== Sucrose synthase (SUS4_1), Zea mays [A0A317YIK2] ==

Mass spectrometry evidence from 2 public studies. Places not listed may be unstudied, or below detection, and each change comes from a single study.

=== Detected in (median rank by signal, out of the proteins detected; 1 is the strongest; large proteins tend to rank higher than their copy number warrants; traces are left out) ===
embryo	#760 of 1700 (1 study)
root	#1600 of 5200 (1 study)

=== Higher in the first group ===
drought (40% field capacity) vs ambient moisture (80% field capacity), both with autoclaved inoculum [roots of greenhouse-grown maize plants inoculated with Andropogon virginicus soil rhizobiota]: 1.7-fold (n=3)

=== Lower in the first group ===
callus induced from immature embryo (one month) vs immature embryo [callus induced in culture from immature zygotic embryos of maize Tuxpeño VS-535 vs immature zygotic embryos of maize Tuxpeño VS-535]: quantified only in Immature embryo (n=3)
mature embryo vs immature embryo [mature zygotic embryos of maize Tuxpeño VS-535 vs immature zygotic embryos of maize Tuxpeño VS-535]: quantified only in Immature embryo (n=3)